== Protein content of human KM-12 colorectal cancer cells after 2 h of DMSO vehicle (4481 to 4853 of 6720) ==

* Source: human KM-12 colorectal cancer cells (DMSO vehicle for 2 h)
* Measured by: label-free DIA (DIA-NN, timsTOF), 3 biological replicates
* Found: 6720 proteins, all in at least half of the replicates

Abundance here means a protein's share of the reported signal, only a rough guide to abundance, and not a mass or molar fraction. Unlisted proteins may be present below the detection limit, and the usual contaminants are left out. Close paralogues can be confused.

4481. OARD1 (ADP-ribose glycohydrolase OARD1) — 23 ppm
4482. METTL26 (Methyltransferase-like 26) — 23 ppm
4483. MED8 (Mediator of RNA polymerase II transcription subunit 8) — 23 ppm
4484. SIRT6 (NAD-dependent protein deacylase sirtuin-6) — 23 ppm
4485. GOLGA5 (Golgin subfamily A member 5) — 23 ppm
4486. NDUFAF7 (Protein arginine methyltransferase NDUFAF7, mitochondrial) — 23 ppm
4487. IREB2 (Iron-responsive element-binding protein 2) — 23 ppm
4488. GALNT10 (Polypeptide N-acetylgalactosaminyltransferase 10) — 23 ppm
4489. TARBP1 (tRNA (guanosine(18)-2'-O)-methyltransferase TARBP1) — 23 ppm
4490. EAPP (E2F-associated phosphoprotein) — 23 ppm
4491. EDEM3 (ER degradation-enhancing alpha-mannosidase-like protein 3) — 23 ppm
4492. RNF170 (E3 ubiquitin-protein ligase RNF170) — 23 ppm
4493. HECTD3 (E3 ubiquitin-protein ligase HECTD3) — 23 ppm
4494. PHF3 (PHD finger protein 3) — 23 ppm
4495. CCDC9B (Coiled-coil domain-containing protein 9B) — 23 ppm
4496. NRP1 (Neuropilin-1) — 23 ppm
4497. INAVA (Innate immunity activator protein) — 23 ppm
4498. TTC1 (Tetratricopeptide repeat protein 1) — 23 ppm
4499. IDI1 (Isopentenyl-diphosphate Delta-isomerase 1) — 23 ppm
4500. VPS36 (Vacuolar protein-sorting-associated protein 36) — 23 ppm
4501. ACAD8 (Isobutyryl-CoA dehydrogenase, mitochondrial) — 23 ppm
4502. INPP1 (Inositol polyphosphate 1-phosphatase) — 23 ppm
4503. NAPRT (Nicotinate phosphoribosyltransferase) — 23 ppm
4504. COQ8A (Atypical kinase COQ8A, mitochondrial) — 23 ppm
4505. POLR3C (DNA-directed RNA polymerase III subunit RPC3) — 23 ppm
4506. DCP2 (m7GpppN-mRNA hydrolase) — 23 ppm
4507. URI1 (Unconventional prefoldin RPB5 interactor 1) — 23 ppm
4508. MIER1 (Mesoderm induction early response protein 1) — 23 ppm
4509. ZBTB43 (Zinc finger and BTB domain-containing protein 43) — 23 ppm
4510. TTK (Dual specificity protein kinase TTK) — 23 ppm
4511. RNF126 (E3 ubiquitin-protein ligase RNF126) — 23 ppm
4512. GSTP1 (Glutathione S-transferase P) — 23 ppm
4513. PLEKHG1 (Pleckstrin homology domain-containing family G member 1) — 23 ppm
4514. RBM23 (Probable RNA-binding protein 23) — 23 ppm
4515. CIB1 (Calcium and integrin-binding protein 1) — 23 ppm
4516. B3GAT3 (Galactosylgalactosylxylosylprotein 3-beta-glucuronosyltransferase 3) — 23 ppm
4517. USP11 (Ubiquitin carboxyl-terminal hydrolase 11) — 23 ppm
4518. PRR14L (Protein PRR14L) — 23 ppm
4519. ARFRP1 (ADP-ribosylation factor-related protein 1) — 23 ppm
4520. FAM107B (Protein FAM107B) — 23 ppm
4521. CTDSP1 (Carboxy-terminal domain RNA polymerase II polypeptide A small phosphatase 1) — 23 ppm
4522. CKAP2L (Cytoskeleton-associated protein 2-like) — 23 ppm
4523. ARMT1 (Damage-control phosphatase ARMT1) — 23 ppm
4524. TADA3 (Transcriptional adapter 3) — 23 ppm
4525. PNKD (Probable thioesterase PNKD) — 23 ppm
4526. POLA2 (DNA polymerase alpha subunit B) — 23 ppm
4527. CBX2 (Chromobox protein homolog 2) — 23 ppm
4528. ATE1 (Arginyl-tRNA--protein transferase 1) — 23 ppm
4529. TTC4 (Tetratricopeptide repeat protein 4) — 23 ppm
4530. XRCC3 (DNA repair protein XRCC3) — 23 ppm
4531. ADGRG1 (Adhesion G-protein coupled receptor G1) — 23 ppm
4532. FGD4 (FYVE, RhoGEF and PH domain-containing protein 4) — 23 ppm
4533. PEX26 (Peroxisome assembly protein 26) — 23 ppm
4534. ERAP1 (Endoplasmic reticulum aminopeptidase 1) — 23 ppm
4535. INPP5K (Inositol polyphosphate 5-phosphatase K) — 23 ppm
4536. CEP192 (Centrosomal protein of 192 kDa) — 23 ppm
4537. DCAF5 (DDB1- and CUL4-associated factor 5) — 23 ppm
4538. CBFB (Core-binding factor subunit beta) — 23 ppm
4539. RABGAP1 (Rab GTPase-activating protein 1) — 23 ppm
4540. CHTF8 (Chromosome transmission fidelity protein 8 homolog) — 23 ppm
4541. KLF3 (Krueppel-like factor 3) — 23 ppm
4542. MLLT6 (Protein AF-17) — 23 ppm
4543. ZNF507 (Zinc finger protein 507) — 23 ppm
4544. VRK2 (Serine/threonine-protein kinase VRK2) — 23 ppm
4545. PPIE (Peptidyl-prolyl cis-trans isomerase E) — 23 ppm
4546. ATF7 (Cyclic AMP-dependent transcription factor ATF-7) — 23 ppm
4547. STK3 (Serine/threonine-protein kinase 3) — 23 ppm
4548. CEP250 (Centrosome-associated protein CEP250) — 23 ppm
4549. AMMECR1 (Nuclear protein AMMECR1) — 23 ppm
4550. ABR (Active breakpoint cluster region-related protein) — 23 ppm
4551. EEIG2 (EEIG family member 2) — 23 ppm
4552. TIGD2 (Tigger transposable element-derived protein 2) — 23 ppm
4553. METTL5 (rRNA N(6)-adenosine-methyltransferase METTL5) — 23 ppm
4554. ALG6 (Dolichyl pyrophosphate Man9GlcNAc2 alpha-1,3-glucosyltransferase) — 23 ppm
4555. IBA57 (Iron-sulfur cluster assembly factor IBA57, mitochondrial) — 23 ppm
4556. TOMM40L (Mitochondrial import receptor subunit TOM40B) — 23 ppm
4557. GRK6 (G protein-coupled receptor kinase 6) — 23 ppm
4558. DIS3L (DIS3-like exonuclease 1) — 23 ppm
4559. GFM2 (Ribosome-releasing factor 2, mitochondrial) — 23 ppm
4560. LIN54 (Protein lin-54 homolog) — 23 ppm
4561. BLMH (Bleomycin hydrolase) — 23 ppm
4562. SHANK2 (SH3 and multiple ankyrin repeat domains protein 2) — 23 ppm
4563. M6PR (Cation-dependent mannose-6-phosphate receptor) — 23 ppm
4564. MON2 (Protein MON2 homolog) — 23 ppm
4565. CIAO2B (Cytosolic iron-sulfur assembly component 2B) — 23 ppm
4566. RCN2 (Reticulocalbin-2) — 23 ppm
4567. PPP4R3B (Serine/threonine-protein phosphatase 4 regulatory subunit 3B) — 22 ppm
4568. TAP2 (Antigen peptide transporter 2) — 22 ppm
4569. EIF2AK3 (Eukaryotic translation initiation factor 2-alpha kinase 3) — 22 ppm
4570. USP34 (Ubiquitin carboxyl-terminal hydrolase 34) — 22 ppm
4571. NET1 (Neuroepithelial cell-transforming gene 1 protein) — 22 ppm
4572. CREBBP (CREB-binding protein) — 22 ppm
4573. HMBS (Porphobilinogen deaminase) — 22 ppm
4574. XPA (DNA repair protein complementing XP-A cells) — 22 ppm
4575. PCIF1 (mRNA (2'-O-methyladenosine-N(6)-)-methyltransferase) — 22 ppm
4576. KNOP1 (Lysine-rich nucleolar protein 1) — 22 ppm
4577. CLSPN (Claspin) — 22 ppm
4578. SLC25A40 (Mitochondrial glutathione transporter SLC25A40) — 22 ppm
4579. CDC34 (Ubiquitin-conjugating enzyme E2 R1) — 22 ppm
4580. ITGAV (Integrin alpha-V) — 22 ppm
4581. CENPC (Centromere protein C) — 22 ppm
4582. PMF1 (Polyamine-modulated factor 1) — 22 ppm
4583. DPH1 (2-(3-amino-3-carboxypropyl)histidine synthase subunit 1) — 22 ppm
4584. HSD17B8 ((3R)-3-hydroxyacyl-CoA dehydrogenase) — 22 ppm
4585. GBE1 (1,4-alpha-glucan-branching enzyme) — 22 ppm
4586. LYRM7 (Complex III assembly factor LYRM7) — 22 ppm
4587. RSRC1 (Serine/Arginine-related protein 53) — 22 ppm
4588. MYSM1 (Deubiquitinase MYSM1) — 22 ppm
4589. ZWILCH (Protein zwilch homolog) — 22 ppm
4590. RCE1 (CAAX prenyl protease 2) — 22 ppm
4591. YIPF6 (Protein YIPF6) — 22 ppm
4592. ZNF574 (Zinc finger protein 574) — 22 ppm
4593. TMEM63A (Mechanosensitive cation channel TMEM63A) — 22 ppm
4594. ABRAXAS1 (BRCA1-A complex subunit Abraxas 1) — 22 ppm
4595. TRIM32 (E3 ubiquitin-protein ligase TRIM32) — 22 ppm
4596. RAB4B (Ras-related protein Rab-4B) — 22 ppm
4597. TOM1L2 (TOM1-like protein 2) — 22 ppm
4598. SIRT7 (NAD-dependent protein deacetylase sirtuin-7) — 22 ppm
4599. ZNF451 (E3 SUMO-protein ligase ZNF451) — 22 ppm
4600. FRMD8 (FERM domain-containing protein 8) — 22 ppm
4601. RLF (Zinc finger protein Rlf) — 22 ppm
4602. TFAP4 (Transcription factor AP-4) — 22 ppm
4603. C17orf75 (Protein Njmu-R1) — 22 ppm
4604. TRERF1 (Transcriptional-regulating factor 1) — 22 ppm
4605. CLN5 (Bis(monoacylglycero)phosphate synthase CLN5) — 22 ppm
4606. WASHC3 (WASH complex subunit 3) — 22 ppm
4607. UGCG (Ceramide glucosyltransferase) — 22 ppm
4608. GALNT12 (Polypeptide N-acetylgalactosaminyltransferase 12) — 22 ppm
4609. ATP6V1D (V-type proton ATPase subunit D) — 22 ppm
4610. TRIT1 (tRNA dimethylallyltransferase) — 22 ppm
4611. TPBG (Trophoblast glycoprotein) — 22 ppm
4612. CTH (Cystathionine gamma-lyase) — 22 ppm
4613. CHCHD6 (MICOS complex subunit MIC25) — 22 ppm
4614. GPN1 (GPN-loop GTPase 1) — 22 ppm
4615. MYO10 (Unconventional myosin-X) — 22 ppm
4616. GINS4 (DNA replication complex GINS protein SLD5) — 22 ppm
4617. SCCPDH (Saccharopine dehydrogenase-like oxidoreductase) — 22 ppm
4618. GTPBP6 (Putative GTP-binding protein 6) — 22 ppm
4619. GLA (Alpha-galactosidase A) — 22 ppm
4620. UBR2 (E3 ubiquitin-protein ligase UBR2) — 22 ppm
4621. ZHX1 (Zinc fingers and homeoboxes protein 1) — 22 ppm
4622. FAHD1 (Oxaloacetate tautomerase FAHD1, mitochondrial) — 22 ppm
4623. HAUS2 (HAUS augmin-like complex subunit 2) — 22 ppm
4624. SOAT1 (Sterol O-acyltransferase 1) — 22 ppm
4625. RAD51C (DNA repair protein RAD51 homolog 3) — 22 ppm
4626. TRMT11 (tRNA (guanine(10)-N(2))-methyltransferase TRMT11) — 22 ppm
4627. MFN1 (Mitofusin-1) — 22 ppm
4628. KMT2A (Histone-lysine N-methyltransferase 2A) — 22 ppm
4629. FAM76B (Protein FAM76B) — 22 ppm
4630. JUN (Transcription factor Jun) — 22 ppm
4631. DNAJB14 (DnaJ homolog subfamily B member 14) — 22 ppm
4632. CUL5 (Cullin-5) — 22 ppm
4633. GCDH (Glutaryl-CoA dehydrogenase, mitochondrial) — 22 ppm
4634. PEX1 (Peroxisomal ATPase PEX1) — 22 ppm
4635. RCOR3 (REST corepressor 3) — 22 ppm
4636. MED6 (Mediator of RNA polymerase II transcription subunit 6) — 22 ppm
4637. CAVIN3 (Caveolae-associated protein 3) — 22 ppm
4638. OGFOD1 (Prolyl 3-hydroxylase OGFOD1) — 22 ppm
4639. STBD1 (Starch-binding domain-containing protein 1) — 22 ppm
4640. LRRC8D (Volume-regulated anion channel subunit LRRC8D) — 22 ppm
4641. RNF181 (E3 ubiquitin-protein ligase RNF181) — 22 ppm
4642. CCZ1B/CCZ1 (Vacuolar fusion protein CCZ1 homolog B) — 22 ppm
4643. TMEM177 (Transmembrane protein 177) — 22 ppm
4644. TRIP6 (Thyroid receptor-interacting protein 6) — 22 ppm
4645. GPBP1L1 (Vasculin-like protein 1) — 22 ppm
4646. C8orf82 (UPF0598 protein C8orf82) — 22 ppm
4647. RXRA (Retinoic acid receptor RXR-alpha) — 22 ppm
4648. CLCC1 (Chloride channel CLIC-like protein 1) — 22 ppm
4649. STAP2 (Signal-transducing adaptor protein 2) — 22 ppm
4650. DSG3 (Desmoglein-3) — 22 ppm
4651. LARP1B (La-related protein 1B) — 22 ppm
4652. FOXA1 (Hepatocyte nuclear factor 3-alpha) — 22 ppm
4653. TRIP13 (Pachytene checkpoint protein 2 homolog) — 22 ppm
4654. CCDC22 (Coiled-coil domain-containing protein 22) — 22 ppm
4655. PIEZO1 (Piezo-type mechanosensitive ion channel component 1) — 22 ppm
4656. DIS3L2 (DIS3-like exonuclease 2) — 22 ppm
4657. SETD2 (Histone-lysine N-methyltransferase SETD2) — 22 ppm
4658. CHD3 (Chromodomain-helicase-DNA-binding protein 3) — 22 ppm
4659. NDUFAF1 (Complex I intermediate-associated protein 30, mitochondrial) — 22 ppm
4660. MAPKAPK3 (MAP kinase-activated protein kinase 3) — 22 ppm
4661. CENPI (Centromere protein I) — 22 ppm
4662. KIAA1191 (Putative monooxygenase p33MONOX) — 22 ppm
4663. PLXNA1 (Plexin-A1) — 22 ppm
4664. TRIM16 (Tripartite motif-containing protein 16) — 22 ppm
4665. UBAP1 (Ubiquitin-associated protein 1) — 22 ppm
4666. CLCN3 (H(+)/Cl(-) exchange transporter 3) — 22 ppm
4667. UIMC1 (BRCA1-A complex subunit RAP80) — 22 ppm
4668. AHDC1 (Transcription factor Gibbin) — 22 ppm
4669. PTPN6 (Tyrosine-protein phosphatase non-receptor type 6) — 22 ppm
4670. NSRP1 (Nuclear speckle splicing regulatory protein 1) — 22 ppm
4671. VPS4B (Vacuolar protein sorting-associated protein 4B) — 21 ppm
4672. CCNL2 (Cyclin-L2) — 21 ppm
4673. RBMX2 (RNA-binding motif protein, X-linked 2) — 21 ppm
4674. LRCH4 (Leucine-rich repeat and calponin homology domain-containing protein 4) — 21 ppm
4675. PARP9 (Protein mono-ADP-ribosyltransferase PARP9) — 21 ppm
4676. NF2 (Merlin) — 21 ppm
4677. TRAPPC2L (Trafficking protein particle complex subunit 2-like protein) — 21 ppm
4678. HOOK3 (Protein Hook homolog 3) — 21 ppm
4679. TTC39C (Tetratricopeptide repeat protein 39C) — 21 ppm
4680. C6orf120 (UPF0669 protein C6orf120) — 21 ppm
4681. WRN (Bifunctional 3'-5' exonuclease/ATP-dependent helicase WRN) — 21 ppm
4682. L3MBTL2 (Lethal(3)malignant brain tumor-like protein 2) — 21 ppm
4683. INTS15 (Integrator complex subunit 15) — 21 ppm
4684. TTC27 (Tetratricopeptide repeat protein 27) — 21 ppm
4685. GNPTG (N-acetylglucosamine-1-phosphotransferase subunit gamma) — 21 ppm
4686. BCKDK (Branched-chain alpha-ketoacid dehydrogenase kinase) — 21 ppm
4687. RWDD4 (RWD domain-containing protein 4) — 21 ppm
4688. NKAPD1 (Uncharacterized protein NKAPD1) — 21 ppm
4689. CRBN (Protein cereblon) — 21 ppm
4690. MTMR1 (Phosphatidylinositol-3-phosphate phosphatase MTMR1) — 21 ppm
4691. PSMB9 (Proteasome subunit beta type-9) — 21 ppm
4692. BCL11B (B-cell lymphoma/leukemia 11B) — 21 ppm
4693. ZNF22 (Zinc finger protein 22) — 21 ppm
4694. HIGD2A (HIG1 domain family member 2A, mitochondrial) — 21 ppm
4695. TLE5 (TLE family member 5) — 21 ppm
4696. TAF1B (TATA box-binding protein-associated factor RNA polymerase I subunit B) — 21 ppm
4697. WRAP73 (WD repeat-containing protein WRAP73) — 21 ppm
4698. WFS1 (Wolframin) — 21 ppm
4699. HMCES (Abasic site processing protein HMCES) — 21 ppm
4700. MKLN1 (Muskelin) — 21 ppm
4701. SUPT20H (Transcription factor SPT20 homolog) — 21 ppm
4702. FECH (Ferrochelatase, mitochondrial) — 21 ppm
4703. HNF1A (Hepatocyte nuclear factor 1-alpha) — 21 ppm
4704. PPM1A (Protein phosphatase 1A) — 21 ppm
4705. NECAP2 (Adaptin ear-binding coat-associated protein 2) — 21 ppm
4706. MTCL1 (Microtubule cross-linking factor 1) — 21 ppm
4707. CAMSAP1 (Calmodulin-regulated spectrin-associated protein 1) — 21 ppm
4708. DROSHA (Ribonuclease 3) — 21 ppm
4709. ATN1 (Atrophin-1) — 21 ppm
4710. PPP6R2 (Serine/threonine-protein phosphatase 6 regulatory subunit 2) — 21 ppm
4711. WDR59 (GATOR2 complex protein WDR59) — 21 ppm
4712. TLK1 (Serine/threonine-protein kinase tousled-like 1) — 21 ppm
4713. TRAF4 (TNF receptor-associated factor 4) — 21 ppm
4714. ATAD2B (ATPase family AAA domain-containing protein 2B) — 21 ppm
4715. TMEM63B (Mechanosensitive cation channel TMEM63B) — 21 ppm
4716. ABCC3 (ATP-binding cassette sub-family C member 3) — 21 ppm
4717. NUBP2 (Cytosolic Fe-S cluster assembly factor NUBP2) — 21 ppm
4718. PAFAH2 (Platelet-activating factor acetylhydrolase 2, cytoplasmic) — 21 ppm
4719. MTR (Methionine synthase) — 21 ppm
4720. MMS22L (Protein MMS22-like) — 21 ppm
4721. FBXO38 (F-box only protein 38) — 21 ppm
4722. PPP1R2 (Protein phosphatase inhibitor 2) — 21 ppm
4723. ATRIP (ATR-interacting protein) — 21 ppm
4724. DOT1L (Histone-lysine N-methyltransferase, H3 lysine-79 specific) — 21 ppm
4725. ARMCX5 (Armadillo repeat-containing X-linked protein 5) — 21 ppm
4726. ANKRD10 (Ankyrin repeat domain-containing protein 10) — 21 ppm
4727. ACTR6 (Actin-related protein 6) — 21 ppm
4728. ZNFX1 (NFX1-type zinc finger-containing protein 1) — 21 ppm
4729. SLC25A25 (Mitochondrial adenyl nucleotide antiporter SLC25A25) — 21 ppm
4730. TSC22D4 (TSC22 domain family protein 4) — 21 ppm
4731. TAF5 (Transcription initiation factor TFIID subunit 5) — 21 ppm
4732. SDF2 (Stromal cell-derived factor 2) — 21 ppm
4733. PRPF18 (Pre-mRNA-splicing factor 18) — 21 ppm
4734. LY75 (Lymphocyte antigen 75) — 21 ppm
4735. PDCD7 (Programmed cell death protein 7) — 21 ppm
4736. TOP3B (DNA topoisomerase 3-beta-1) — 21 ppm
4737. GATAD1 (GATA zinc finger domain-containing protein 1) — 21 ppm
4738. IPO11 (Importin-11) — 21 ppm
4739. ACTR5 (Actin-related protein 5) — 21 ppm
4740. FBXO45 (F-box/SPRY domain-containing protein 1) — 21 ppm
4741. CCDC97 (Coiled-coil domain-containing protein 97) — 21 ppm
4742. PARVA (Alpha-parvin) — 21 ppm
4743. SELENOH (Selenoprotein H) — 21 ppm
4744. INO80B (INO80 complex subunit B) — 21 ppm
4745. MCM10 (Protein MCM10 homolog) — 21 ppm
4746. MTX3 (Metaxin-3) — 21 ppm
4747. TBC1D24 (TBC1 domain family member 24) — 21 ppm
4748. TMCC3 (Transmembrane and coiled-coil domain protein 3) — 21 ppm
4749. FAM171A1 (Protein FAM171A1) — 21 ppm
4750. CDK17 (Cyclin-dependent kinase 17) — 21 ppm
4751. RAB3GAP1 (Rab3 GTPase-activating protein catalytic subunit) — 21 ppm
4752. CENPU (Centromere protein U) — 21 ppm
4753. XPOT (Exportin-T) — 21 ppm
4754. EFR3A (Protein EFR3 homolog A) — 21 ppm
4755. GPT2 (Alanine aminotransferase 2) — 21 ppm
4756. DSN1 (Kinetochore-associated protein DSN1 homolog) — 21 ppm
4757. ARHGAP27 (Rho GTPase-activating protein 27) — 21 ppm
4758. BORCS6 (BLOC-1-related complex subunit 6) — 21 ppm
4759. ENPP4 (Bis(5'-adenosyl)-triphosphatase ENPP4) — 21 ppm
4760. IRF6 (Interferon regulatory factor 6) — 21 ppm
4761. PGAP1 (GPI inositol-deacylase) — 21 ppm
4762. RGS10 (Regulator of G-protein signaling 10) — 21 ppm
4763. C19orf53 (Leydig cell tumor 10 kDa protein homolog) — 21 ppm
4764. CRYBG2 (Beta/gamma crystallin domain-containing protein 2) — 21 ppm
4765. ITM2B (Integral membrane protein 2B) — 21 ppm
4766. ERCC5 (DNA excision repair protein ERCC-5) — 21 ppm
4767. HAUS7 (HAUS augmin-like complex subunit 7) — 21 ppm
4768. FAM114A1 (Protein NOXP20) — 21 ppm
4769. STK10 (Serine/threonine-protein kinase 10) — 21 ppm
4770. DPM3 (Dolichol-phosphate mannosyltransferase subunit 3) — 21 ppm
4771. MAGI3 (Membrane-associated guanylate kinase, WW and PDZ domain-containing protein 3) — 21 ppm
4772. PTPRG (Receptor-type tyrosine-protein phosphatase gamma) — 21 ppm
4773. CNOT6L (CCR4-NOT transcription complex subunit 6-like) — 21 ppm
4774. REPS1 (RalBP1-associated Eps domain-containing protein 1) — 21 ppm
4775. MTIF3 (Translation initiation factor IF-3, mitochondrial) — 21 ppm
4776. NAA38 (N-alpha-acetyltransferase 38, NatC auxiliary subunit) — 21 ppm
4777. ZNF830 (Zinc finger protein 830) — 21 ppm
4778. AJUBA (LIM domain-containing protein ajuba) — 21 ppm
4779. PISD (Phosphatidylserine decarboxylase proenzyme, mitochondrial) — 21 ppm
4780. NAF1 (H/ACA ribonucleoprotein complex non-core subunit NAF1) — 21 ppm
4781. ARHGAP11A (Rho GTPase-activating protein 11A) — 21 ppm
4782. CCNY (Cyclin-Y) — 20 ppm
4783. MED28 (Mediator of RNA polymerase II transcription subunit 28) — 20 ppm
4784. ARID4A (AT-rich interactive domain-containing protein 4A) — 20 ppm
4785. ABHD6 (Monoacylglycerol lipase ABHD6) — 20 ppm
4786. BDH2 (Dehydrogenase/reductase SDR family member 6) — 20 ppm
4787. RIOK1 (Serine/threonine-protein kinase RIO1) — 20 ppm
4788. GMNN (Geminin) — 20 ppm
4789. TICRR (Treslin) — 20 ppm
4790. HDHD3 (Haloacid dehalogenase-like hydrolase domain-containing protein 3) — 20 ppm
4791. BLOC1S6 (Biogenesis of lysosome-related organelles complex 1 subunit 6) — 20 ppm
4792. NISCH (Nischarin) — 20 ppm
4793. KCNQ1 (Potassium voltage-gated channel subfamily KQT member 1) — 20 ppm
4794. KDM1B (Lysine-specific histone demethylase 2) — 20 ppm
4795. INSR (Insulin receptor) — 20 ppm
4796. SUV39H1 (Histone-lysine N-methyltransferase SUV39H1) — 20 ppm
4797. TBC1D9B (TBC1 domain family member 9B) — 20 ppm
4798. MAPK15 (Mitogen-activated protein kinase 15) — 20 ppm
4799. RFX3 (Transcription factor RFX3) — 20 ppm
4800. PDE6D (Retinal rod rhodopsin-sensitive cGMP 3',5'-cyclic phosphodiesterase subunit delta) — 20 ppm
4801. TMEM147 (BOS complex subunit TMEM147) — 20 ppm
4802. CCDC90B (Coiled-coil domain-containing protein 90B, mitochondrial) — 20 ppm
4803. SECISBP2L (Selenocysteine insertion sequence-binding protein 2-like) — 20 ppm
4804. TTC13 (Tetratricopeptide repeat protein 13) — 20 ppm
4805. ITGB6 (Integrin beta-6) — 20 ppm
4806. MCRIP1 (Mapk-regulated corepressor-interacting protein 1) — 20 ppm
4807. GRTP1 (Growth hormone-regulated TBC protein 1) — 20 ppm
4808. LIN9 (Protein lin-9 homolog) — 20 ppm
4809. MEAF6 (Chromatin modification-related protein MEAF6) — 20 ppm
4810. HPDL (4-hydroxyphenylpyruvate dioxygenase-like protein) — 20 ppm
4811. TCF7L2 (Transcription factor 7-like 2) — 20 ppm
4812. MSL2 (E3 ubiquitin-protein ligase MSL2) — 20 ppm
4813. NME6 (Nucleoside diphosphate kinase 6) — 20 ppm
4814. PTPRK (Receptor-type tyrosine-protein phosphatase kappa) — 20 ppm
4815. ARAP1 (Arf-GAP with Rho-GAP domain, ANK repeat and PH domain-containing protein 1) — 20 ppm
4816. RAB5IF (GEL complex subunit OPTI) — 20 ppm
4817. ARHGAP32 (Rho GTPase-activating protein 32) — 20 ppm
4818. PLD2 (Phospholipase D2) — 20 ppm
4819. DLGAP5 (Disks large-associated protein 5) — 20 ppm
4820. FTSJ1 (tRNA (cytidine(32)/guanosine(34)-2'-O)-methyltransferase) — 20 ppm
4821. ALDH16A1 (Aldehyde dehydrogenase family 16 member A1) — 20 ppm
4822. TCEAL4 (Transcription elongation factor A protein-like 4) — 20 ppm
4823. TRAPPC8 (Trafficking protein particle complex subunit 8) — 20 ppm
4824. RNF220 (E3 ubiquitin-protein ligase RNF220) — 20 ppm
4825. SORL1 (Sortilin-related receptor) — 20 ppm
4826. TRPS1 (Zinc finger transcription factor Trps1) — 20 ppm
4827. RECQL4 (ATP-dependent DNA helicase Q4) — 20 ppm
4828. PNPLA8 (Calcium-independent phospholipase A2-gamma) — 20 ppm
4829. FDX1 (Adrenodoxin, mitochondrial) — 20 ppm
4830. KLHL11 (Kelch-like protein 11) — 20 ppm
4831. KDM3A (Lysine-specific demethylase 3A) — 20 ppm
4832. ZC3H8 (Zinc finger CCCH domain-containing protein 8) — 20 ppm
4833. CDCA7 (Cell division cycle-associated protein 7) — 20 ppm
4834. MARCHF5 (E3 ubiquitin-protein ligase MARCHF5) — 20 ppm
4835. SGMS1 (Phosphatidylcholine:ceramide cholinephosphotransferase 1) — 20 ppm
4836. PPFIBP2 (Liprin-beta-2) — 20 ppm
4837. FOXK2 (Forkhead box protein K2) — 20 ppm
4838. TMEM68 (DGAT1/2-independent enzyme synthesizing storage lipids) — 20 ppm
4839. TBX3 (T-box transcription factor TBX3) — 20 ppm
4840. PHF20L1 (PHD finger protein 20-like protein 1) — 20 ppm
4841. CBR4 (3-oxoacyl-[acyl-carrier-protein] reductase) — 20 ppm
4842. ADGRG6 (Adhesion G-protein coupled receptor G6) — 20 ppm
4843. MECOM (Histone-lysine N-methyltransferase MECOM) — 20 ppm
4844. SLC1A1 (Excitatory amino acid transporter 3) — 20 ppm
4845. CYB5R2 (NADH-cytochrome b5 reductase 2) — 20 ppm
4846. FBXO22 (F-box only protein 22) — 20 ppm
4847. UBP1 (Upstream-binding protein 1) — 20 ppm
4848. POMGNT1 (Protein O-linked-mannose beta-1,2-N-acetylglucosaminyltransferase 1) — 20 ppm
4849. PTPN23 (Tyrosine-protein phosphatase non-receptor type 23) — 20 ppm
4850. AMPD2 (AMP deaminase 2) — 20 ppm
4851. FAM241A (Uncharacterized protein FAM241A) — 20 ppm
4852. MGLL (Monoglyceride lipase) — 20 ppm
4853. BNIP2 (BCL2/adenovirus E1B 19 kDa protein-interacting protein 2) — 20 ppm